# Danio rerio ufd1l, Ubiquitin fusion degradation 1-like [Q6DRD5]

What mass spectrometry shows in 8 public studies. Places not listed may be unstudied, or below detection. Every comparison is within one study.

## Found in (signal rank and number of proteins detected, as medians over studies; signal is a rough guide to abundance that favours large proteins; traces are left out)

- sperm	no. 500 of 4700 (1 study)
- embryo	no. 1100 of 3800 (1 study)
- PAC2 cells	no. 1500 of 6400 (1 study)
- liver	no. 1600 of 5200 (1 study)
- atrium	no. 2200 of 5300 (1 study)
- ventricle	no. 2300 of 5000 (1 study)
- eye	no. 1700 of 2700 (1 study)
- larval trunk	no. 2800 of 5700 (1 study)

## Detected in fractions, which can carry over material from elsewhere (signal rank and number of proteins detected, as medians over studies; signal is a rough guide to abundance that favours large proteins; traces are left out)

- lens, nucleus	no. 290 of 1500 (1 study)
- lens, cortex	no. 340 of 1600 (1 study)